## Dao – D-amino-acid oxidase, Rattus norvegicus

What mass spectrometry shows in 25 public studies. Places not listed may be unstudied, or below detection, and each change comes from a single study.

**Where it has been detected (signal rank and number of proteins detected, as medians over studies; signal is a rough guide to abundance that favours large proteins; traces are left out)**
• kidney tubules — no. 69 of 5900 (1 study)
• kidney — no. 130 of 4000 (6 studies, 41 to 290)
• glomerulus — no. 170 of 6200 (1 study)
• cerebellum molecular layer — no. 1100 of 5100 (1 study)
• trigeminal ganglion — no. 1200 of 4800 (1 study)
• cerebellar white matter — no. 1300 of 4900 (1 study)
• primary hepatocytes — no. 860 of 2200 (1 study)
• spinal cord — no. 1700 of 5500 (4 studies, 980 to 2200)
• brain — no. 1500 of 3700 (4 studies, 1300 to 2200)
• spinal dorsal horn — no. 1000 of 1700 (1 study)
• liver — no. 1500 of 3400 (11 studies, middle half 1000 to 1500)

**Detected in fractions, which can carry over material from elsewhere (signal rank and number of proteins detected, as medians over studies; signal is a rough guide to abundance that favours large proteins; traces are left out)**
• outer renal cortex, depleted of abundant proteins — no. 92 of 1500 (1 study)
• juxtamedullary renal cortex, depleted of abundant proteins — no. 92 of 1500 (1 study)

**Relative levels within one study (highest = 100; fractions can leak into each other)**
• kidney 100, heart 6, liver 2
• kidney 100

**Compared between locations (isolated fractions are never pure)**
• brain vs liver [Rattus norvegicus]: 1.6× higher (n=3)
• kidney vs lung [Rattus norvegicus]: quantified only in kidney (n=8, technical repeats)
• kidney vs liver [Rattus norvegicus]: 12× higher (n=3)
• tubules vs glomeruli, after ex vivo perifusion [Rattus norvegicus]: 3.6× higher (n=3)
• lung vs kidney [Rattus norvegicus]: quantified only in kidney (n=4)